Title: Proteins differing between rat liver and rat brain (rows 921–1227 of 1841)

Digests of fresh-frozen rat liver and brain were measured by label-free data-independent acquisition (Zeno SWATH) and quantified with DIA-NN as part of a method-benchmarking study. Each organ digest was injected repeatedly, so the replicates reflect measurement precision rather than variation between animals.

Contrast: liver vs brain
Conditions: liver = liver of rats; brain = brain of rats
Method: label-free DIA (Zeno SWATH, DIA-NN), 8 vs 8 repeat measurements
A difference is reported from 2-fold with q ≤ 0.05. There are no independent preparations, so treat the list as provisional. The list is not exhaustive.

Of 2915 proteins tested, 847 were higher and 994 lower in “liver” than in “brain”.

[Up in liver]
Myh9 – Myosin-9; 5.8x
Pdia3 – Protein disulfide-isomerase A3; 5.8x
Pck1 – Phosphoenolpyruvate carboxykinase, cytosolic [GTP]; 5.8x
Mug1 – Murinoglobulin-1; 5.8x
Rpn2 – Dolichyl-diphosphooligosaccharide--protein glycosyltransferase subunit 2; 5.8x
Galm – Galactose mutarotase; 5.7x
Fmo3 – Flavin-containing monooxygenase 3; 5.7x
Shc1 – SHC-transforming protein 1; 5.6x
Psme2 – Proteasome activator complex subunit 2; 5.6x
Snd1 – Staphylococcal nuclease domain-containing protein 1; 5.6x
Siae – Sialate O-acetylesterase; 5.6x
Gfer – FAD-linked sulfhydryl oxidase ALR; 5.6x
Mvp – Major vault protein; 5.6x
Cp – Ceruloplasmin; 5.6x
A1i3 – Alpha-1-inhibitor 3; 5.6x
Ag2 – Uncharacterized protein C11orf96 homolog; 5.5x
Afm – Afamin; 5.5x
Bid – BH3-interacting domain death agonist; 5.5x
Hspa2 – Heat shock-related 70 kDa protein 2; 5.5x
Pccb – Propionyl-CoA carboxylase beta chain, mitochondrial; 5.5x
Gpd1 – Glycerol-3-phosphate dehydrogenase [NAD(+)], cytoplasmic; 5.5x
Oplah – 5-oxoprolinase; 5.4x
Gss – Glutathione synthetase; 5.4x
Slc27a2 – Long-chain fatty acid transport protein 2; 5.3x
Sod1 – Superoxide dismutase [Cu-Zn]; 5.3x
Rps21 – Small ribosomal subunit protein eS21; 5.3x
Calr – Calreticulin; 5.3x
Adi1 – Acireductone dioxygenase; 5.3x
Tmed9 – Transmembrane emp24 domain-containing protein 9; 5.3x
Hsd17b8 – (3R)-3-hydroxyacyl-CoA dehydrogenase; 5.3x
Pfkfb1 – 6-phosphofructo-2-kinase/fructose-2,6-bisphosphatase 1; 5.2x
Acy3 – N-acyl-aromatic-L-amino acid amidohydrolase (carboxylate-forming); 5.2x
Tmed10 – Transmembrane emp24 domain-containing protein 10; 5.2x
Irgm – Immunity-related GTPase family M protein; 5.2x
Hadha – Trifunctional enzyme subunit alpha, mitochondrial; 5.2x
Msra – Mitochondrial peptide methionine sulfoxide reductase; 5.2x
Mccc2 – Methylcrotonoyl-CoA carboxylase beta chain, mitochondrial; 5.1x
Mavs – Mitochondrial antiviral-signaling protein; 5.1x
Serpina3l – Serine protease inhibitor A3L; 5x
Pcna – Proliferating cell nuclear antigen; 5x
Alb – Albumin; 5x
Creld2 – Protein disulfide isomerase Creld2; 5x
Scrn2 – Secernin-2; 4.9x
Scpep1 – Retinoid-inducible serine carboxypeptidase; 4.9x
Rpl24 – Large ribosomal subunit protein eL24; 4.9x
Serping1 – Plasma protease C1 inhibitor; 4.9x
Akr7a3 – Aldo-keto reductase family 7 member A3; 4.9x
Arfgap2 – ADP-ribosylation factor GTPase-activating protein 2; 4.9x
Calu – Calumenin; 4.9x
Fmod – Fibromodulin; 4.9x
Ddost – Dolichyl-diphosphooligosaccharide--protein glycosyltransferase 48 kDa subunit; 4.9x
Hagh – Hydroxyacylglutathione hydrolase, mitochondrial; 4.9x
Hibadh – 3-hydroxyisobutyrate dehydrogenase, mitochondrial; 4.8x
Bgn – Biglycan; 4.8x
Pcca – Propionyl-CoA carboxylase alpha chain, mitochondrial; 4.8x
Carhsp1 – Calcium-regulated heat stable protein 1; 4.8x
Mlycd – Malonyl-CoA decarboxylase, mitochondrial; 4.8x
Sult2a1 – Sulfotransferase 2A1; 4.8x
Cbs – Cystathionine beta-synthase; 4.8x
Ptbp2 – Polypyrimidine tract-binding protein 2; 4.8x
Hspb8 – Heat shock protein beta-8; 4.8x
Fahd1 – Oxaloacetate tautomerase FAHD1, mitochondrial; 4.8x
Rpl5 – Large ribosomal subunit protein uL18; 4.7x
Rpl31 – Large ribosomal subunit protein eL31; 4.7x
Ggact – Gamma-glutamylaminecyclotransferase; 4.7x
Akr7a2 – Aflatoxin B1 aldehyde reductase member 2; 4.7x
Os9 – Protein OS-9; 4.7x
Rplp2 – Large ribosomal subunit protein P2; 4.7x
Por – NADPH--cytochrome P450 reductase; 4.6x
Cast – Calpastatin; 4.6x
Gmfg – Glia maturation factor gamma; 4.6x
Casp3 – Caspase-3; 4.6x
Crp – C-reactive protein; 4.6x
Acot2 – Acyl-coenzyme A thioesterase 2, mitochondrial; 4.6x
Abcd3 – ATP-binding cassette sub-family D member 3; 4.5x
Ei24 – Etoposide-induced protein 2.4 homolog; 4.5x
Rpl36a – Large ribosomal subunit protein eL42; 4.5x
A1m – Alpha-1-macroglobulin; 4.5x
Faah – Fatty-acid amide hydrolase 1; 4.5x
Cyp51a1 – Lanosterol 14-alpha demethylase; 4.5x
Aga – N(4)-(Beta-N-acetylglucosaminyl)-L-asparaginase; 4.5x
Grb14 – Growth factor receptor-bound protein 14; 4.5x
Rps29 – Small ribosomal subunit protein uS14; 4.4x
Ybx1 – Y-box-binding protein 1; 4.4x
Nudt19 – Acyl-coenzyme A diphosphatase NUDT19; 4.4x
Slc25a20 – Mitochondrial carnitine/acylcarnitine carrier protein; 4.4x
C4 – Complement C4; 4.4x
Unc45a – Protein unc-45 homolog A; 4.4x
Cmbl – Carboxymethylenebutenolidase homolog; 4.4x
Fkbp9 – Peptidyl-prolyl cis-trans isomerase FKBP9; 4.4x
Rpl12 – Large ribosomal subunit protein uL11; 4.4x
Mogs – Mannosyl-oligosaccharide glucosidase; 4.4x
Gls2 – Glutaminase liver isoform, mitochondrial; 4.3x
Rps12 – Small ribosomal subunit protein eS12; 4.3x
Rps5 – Small ribosomal subunit protein uS7; 4.3x
Thnsl2 – Threonine synthase-like 2; 4.3x
Lima1 – LIM domain and actin-binding protein 1; 4.2x
Rps20 – Small ribosomal subunit protein uS10; 4.2x
Cpb2 – Carboxypeptidase B2; 4.2x
Akr1e2 – 1,5-anhydro-D-fructose reductase; 4.2x
Rps14 – Small ribosomal subunit protein uS11; 4.2x
Rps19 – Small ribosomal subunit protein eS19; 4.2x
Ptbp3 – Polypyrimidine tract-binding protein 3; 4.2x
Edf1 – Endothelial differentiation-related factor 1; 4.2x
Anpep – Aminopeptidase N; 4.2x
Rpl17 – Large ribosomal subunit protein uL22; 4.1x
Ivd – Isovaleryl-CoA dehydrogenase, mitochondrial; 4.1x
Hpx – Hemopexin; 4.1x
Gpt – Alanine aminotransferase 1; 4.1x
Itga1 – Integrin alpha-1; 4.1x
Btd – Biotinidase; 4.1x
Rps24 – Small ribosomal subunit protein eS24; 4.1x
Aco1 – Cytoplasmic aconitate hydratase; 4x
Ckm – Creatine kinase M-type; 4x
P20759 – Ig gamma-1 chain C region; 4x
Bet1 – BET1 homolog; 4x
Ptms – Parathymosin; 4x
Rpl37a – Large ribosomal subunit protein eL43; 4x
Rps15 – Small ribosomal subunit protein uS19; 4x
Rpl19 – Large ribosomal subunit protein eL19; 4x
Sar1b – Small COPII coat GTPase SAR1B; 4x
Lss – Lanosterol synthase; 4x
H2az1 – Histone H2A.Z; 4x
Rpl38 – Large ribosomal subunit protein eL38; 4x
Rpl23a – Large ribosomal subunit protein uL23; 4x
Palmd – Palmdelphin; 3.9x
Lamp2 – Lysosome-associated membrane glycoprotein 2; 3.9x
Pah – Phenylalanine-4-hydroxylase; 3.9x
Rps28 – Small ribosomal subunit protein eS28; 3.9x
Pqbp1 – Polyglutamine-binding protein 1; 3.9x
Erap1 – Endoplasmic reticulum aminopeptidase 1; 3.9x
Mccc1 – Methylcrotonoyl-CoA carboxylase subunit alpha, mitochondrial; 3.9x
Golim4 – Golgi integral membrane protein 4; 3.9x
Cyp3a2 – Cytochrome P450 3A2; 3.9x
Dnajb11 – DnaJ homolog subfamily B member 11; 3.8x
Pcyt2 – Ethanolamine-phosphate cytidylyltransferase; 3.8x
Gclc – Glutamate--cysteine ligase catalytic subunit; 3.8x
Rpl10a – Large ribosomal subunit protein uL1; 3.8x
Igg-2a – Ig gamma-2A chain C region; 3.8x
Tpmt – Thiopurine S-methyltransferase; 3.8x
Rpl7a – Large ribosomal subunit protein eL8; 3.8x
Serpina1 – Alpha-1-antiproteinase; 3.8x
Mecr – Enoyl-[acyl-carrier-protein] reductase, mitochondrial; 3.8x
Rpl13 – Large ribosomal subunit protein eL13; 3.7x
Lypla1 – Acyl-protein thioesterase 1; 3.7x
Serpina6 – Corticosteroid-binding globulin; 3.7x
Gsr – Glutathione reductase; 3.7x
Atox1 – Copper transport protein ATOX1; 3.7x
Rps17 – Small ribosomal subunit protein eS17; 3.7x
Rpl21 – Large ribosomal subunit protein eL21; 3.7x
Hadhb – Trifunctional enzyme subunit beta, mitochondrial; 3.7x
P01836 – Ig kappa chain C region, A allele; 3.7x
Lgals3 – Galectin-3; 3.7x
Nt5e – 5'-nucleotidase; 3.7x

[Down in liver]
Ralgapb – Ral GTPase-activating protein subunit beta; 6.7x
Fhl1 – Four and a half LIM domains protein 1; 6.6x
Cask – Peripheral plasma membrane protein CASK; 6.6x
Dync1li2 – Cytoplasmic dynein 1 light intermediate chain 2; 6.6x
Trappc2l – Trafficking protein particle complex subunit 2-like protein; 6.6x
Plcl1 – Inactive phospholipase C-like protein 1; 6.6x
Rheb – GTP-binding protein Rheb; 6.6x
Psip1 – PC4 and SFRS1-interacting protein; 6.6x
Arf2 – ADP-ribosylation factor 2; 6.6x
Asap1 – Arf-GAP with SH3 domain, ANK repeat and PH domain-containing protein 1; 6.6x
Asrgl1 – Isoaspartyl peptidase/L-asparaginase; 6.5x
Ap2s1 – AP-2 complex subunit sigma; 6.5x
Gde1 – Glycerophosphodiester phosphodiesterase 1; 6.4x
Scn8a – Sodium channel protein type 8 subunit alpha; 6.4x
Gga3 – ADP-ribosylation factor-binding protein GGA3; 6.4x
Slc9a1 – Sodium/hydrogen exchanger 1; 6.4x
Cfl1 – Cofilin-1; 6.4x
Tuba1c – Tubulin alpha-1C chain; 6.4x
Mpi – Mannose-6-phosphate isomerase; 6.4x
Arl8b – ADP-ribosylation factor-like protein 8B; 6.3x
Adgrl1 – Adhesion G protein-coupled receptor L1; 6.3x
Gpcpd1 – Glycerophosphocholine phosphodiesterase GPCPD1; 6.3x
Cacna2d3 – Voltage-dependent calcium channel subunit alpha-2/delta-3; 6.2x
Abhd16a – Phosphatidylserine lipase ABHD16A; 6.2x
Cd47 – Leukocyte surface antigen CD47; 6.2x
Exoc5 – Exocyst complex component 5; 6.2x
Ppp1ca – Serine/threonine-protein phosphatase PP1-alpha catalytic subunit; 6.2x
Dctn4 – Dynactin subunit 4; 6.2x
Ryr2 – Ryanodine receptor 2; 6.1x
Tp53i11 – Tumor protein p53-inducible protein 11; 6.1x
Cav1 – Caveolin-1; 6.1x
Arpc1a – Actin-related protein 2/3 complex subunit 1A; 6x
Pip4k2c – Phosphatidylinositol 5-phosphate 4-kinase type-2 gamma; 6x
Lztfl1 – Leucine zipper transcription factor-like protein 1; 6x
Camk1 – Calcium/calmodulin-dependent protein kinase type 1; 6x
Oga – Protein O-GlcNAcase; 6x
Arhgef2 – Rho guanine nucleotide exchange factor 2; 5.9x
Abhd12 – Lysophosphatidylserine lipase ABHD12; 5.9x
Nudt2 – Bis(5'-nucleosyl)-tetraphosphatase [asymmetrical]; 5.9x
Impa1 – Inositol monophosphatase 1; 5.9x
Ist1 – IST1 homolog; 5.8x
Ppp5c – Serine/threonine-protein phosphatase 5; 5.8x
Dlg1 – Disks large homolog 1; 5.8x
Trim3 – Tripartite motif-containing protein 3; 5.8x
Slc25a11 – Mitochondrial 2-oxoglutarate/malate carrier protein; 5.8x
Flot2 – Flotillin-2; 5.8x
Slc27a1 – Long-chain fatty acid transport protein 1; 5.7x
Arl3 – ADP-ribosylation factor-like protein 3; 5.7x
Hdhd2 – Haloacid dehalogenase-like hydrolase domain-containing protein 2; 5.7x
Ppm1h – Protein phosphatase 1H; 5.6x
Rock2 – Rho-associated protein kinase 2; 5.6x
Kif1b – Kinesin-like protein KIF1B; 5.6x
Pitpna – Phosphatidylinositol transfer protein alpha isoform; 5.6x
Prune1 – Exopolyphosphatase PRUNE1; 5.6x
Ppp2ca – Serine/threonine-protein phosphatase 2A catalytic subunit alpha isoform; 5.6x
Gsn – Gelsolin; 5.6x
Dtnb – Dystrobrevin beta; 5.6x
Cul5 – Cullin-5; 5.6x
Rab5a – Ras-related protein Rab-5A; 5.4x
Pdp1 – [Pyruvate dehydrogenase [acetyl-transferring]]-phosphatase 1, mitochondrial; 5.4x
Ppp1r7 – Protein phosphatase 1 regulatory subunit 7; 5.4x
Eno3 – Beta-enolase; 5.4x
Tomm34 – Mitochondrial import receptor subunit TOM34; 5.4x
Eml1 – Echinoderm microtubule-associated protein-like 1; 5.4x
Cd82 – CD82 antigen; 5.4x
Ywhae – 14-3-3 protein epsilon; 5.4x
Pspc1 – Paraspeckle component 1; 5.4x
Pdpk1 – 3-phosphoinositide-dependent protein kinase 1; 5.4x
Dynlrb1 – Dynein light chain roadblock-type 1; 5.3x
Pdk1 – [Pyruvate dehydrogenase (acetyl-transferring)] kinase isozyme 1, mitochondrial; 5.3x
Rac1 – Ras-related C3 botulinum toxin substrate 1; 5.3x
Acbd6 – Acyl-CoA-binding domain-containing protein 6; 5.3x
Gstm5 – Glutathione S-transferase Mu 5; 5.3x
Tprg1l – Tumor protein p63-regulated gene 1-like protein; 5.3x
Tmem11 – Transmembrane protein 11, mitochondrial; 5.2x
Mb – Myoglobin; 5.2x
Gucy1b1 – Guanylate cyclase soluble subunit beta-1; 5.2x
Pura – Transcriptional activator protein Pur-alpha; 5.2x
Gmfb – Glia maturation factor beta; 5.2x
Dynll2 – Dynein light chain 2, cytoplasmic; 5.2x
Slc25a25 – Mitochondrial adenyl nucleotide antiporter SLC25A25; 5.2x
Gna13 – Guanine nucleotide-binding protein subunit alpha-13; 5.2x
Mark1 – Serine/threonine-protein kinase MARK1; 5.1x
Nisch – Nischarin; 5.1x
Nap1l4 – Nucleosome assembly protein 1-like 4; 5.1x
Dlgap4 – Disks large-associated protein 4; 5.1x
Rab6a – Ras-related protein Rab-6A; 5x
Trappc1 – Trafficking protein particle complex subunit 1; 5x
Purb – Transcriptional regulator protein Pur-beta; 5x
Fnta – Protein farnesyltransferase/geranylgeranyltransferase type-1 subunit alpha; 5x
Slc25a3 – Solute carrier family 25 member 3; 4.9x
Dctn2 – Dynactin subunit 2; 4.9x
Nceh1 – Neutral cholesterol ester hydrolase 1; 4.9x
Pi4ka – Phosphatidylinositol 4-kinase alpha; 4.9x
Ptpn11 – Tyrosine-protein phosphatase non-receptor type 11; 4.9x
Kcnma1 – Calcium-activated potassium channel subunit alpha-1; 4.8x
Actg2 – Actin, gamma-enteric smooth muscle; 4.8x
Tsc22d1 – TSC22 domain family protein 1; 4.8x
Eipr1 – EARP and GARP complex-interacting protein 1; 4.8x
Epn1 – Epsin-1; 4.8x
Gripap1 – GRIP1-associated protein 1; 4.8x
Dgkz – Diacylglycerol kinase zeta; 4.8x
Stxbp5 – Syntaxin-binding protein 5; 4.7x
Rab21 – Ras-related protein Rab-21; 4.7x
Gpi – Glucose-6-phosphate isomerase; 4.7x
Rab11b – Ras-related protein Rab-11B; 4.7x
Ripor1 – Rho family-interacting cell polarization regulator 1; 4.7x
Ppp2r1b – Serine/threonine-protein phosphatase 2A 65 kDa regulatory subunit A beta isoform; 4.7x
Borcs6 – BLOC-1-related complex subunit 6; 4.6x
Napa – Alpha-soluble NSF attachment protein; 4.6x
Farp1 – FERM, ARHGEF and pleckstrin domain-containing protein 1; 4.6x
Aco2 – Aconitate hydratase, mitochondrial; 4.6x
Strn – Striatin; 4.6x
Gipc1 – PDZ domain-containing protein GIPC1; 4.6x
Cdipt – CDP-diacylglycerol--inositol 3-phosphatidyltransferase; 4.5x
Ezr – Ezrin; 4.5x
Armt1 – Damage-control phosphatase ARMT1; 4.5x
Cirbp – Cold-inducible RNA-binding protein; 4.5x
Arhgap29 – Rho GTPase-activating protein 29; 4.5x
Pdha1 – Pyruvate dehydrogenase E1 component subunit alpha, somatic form, mitochondrial; 4.5x
Mt-nd5 – NADH-ubiquinone oxidoreductase chain 5; 4.5x
Mapre1 – Microtubule-associated protein RP/EB family member 1; 4.5x
Tollip – Toll-interacting protein; 4.5x
Lin7a – Protein lin-7 homolog A; 4.5x
Synpo2 – Synaptopodin-2; 4.5x
Ca2 – Carbonic anhydrase 2; 4.5x
Lin7c – Protein lin-7 homolog C; 4.4x
Akap5 – A-kinase anchor protein 5; 4.4x
Gstp1 – Glutathione S-transferase P; 4.4x
Trpv2 – Transient receptor potential cation channel subfamily V member 2; 4.4x
Rraga – Ras-related GTP-binding protein A; 4.4x
Llgl1 – Lethal(2) giant larvae protein homolog 1; 4.4x
Sirt5 – NAD-dependent protein deacylase sirtuin-5, mitochondrial; 4.4x
Macf1 – Microtubule-actin cross-linking factor 1; 4.3x
Cygb – Cytoglobin; 4.3x
Gucy1a1 – Guanylate cyclase soluble subunit alpha-1; 4.3x
Mcam – Cell surface glycoprotein MUC18; 4.3x
Scoc – Short coiled-coil protein; 4.3x
Grb2 – Growth factor receptor-bound protein 2; 4.3x
Myo1d – Unconventional myosin-Id; 4.3x
Lamb2 – Laminin subunit beta-2; 4.3x
Trappc3 – Trafficking protein particle complex subunit 3; 4.3x
Plcb4 – 1-phosphatidylinositol 4,5-bisphosphate phosphodiesterase beta-4; 4.3x
Vps45 – Vacuolar protein sorting-associated protein 45; 4.3x
Ptprs – Receptor-type tyrosine-protein phosphatase S; 4.2x
Atp2a1 – Sarcoplasmic/endoplasmic reticulum calcium ATPase 1; 4.2x
Dnajb6 – DnaJ homolog subfamily B member 6; 4.2x
Tagln – Transgelin; 4.2x
Exoc7 – Exocyst complex component 7; 4.2x
Cul3 – Cullin-3; 4.2x
Slc25a46 – Mitochondrial outer membrane protein SLC25A46; 4.2x
Ndufa9 – NADH dehydrogenase [ubiquinone] 1 alpha subcomplex subunit 9, mitochondrial; 4.2x
Myo5b – Unconventional myosin-Vb; 4.2x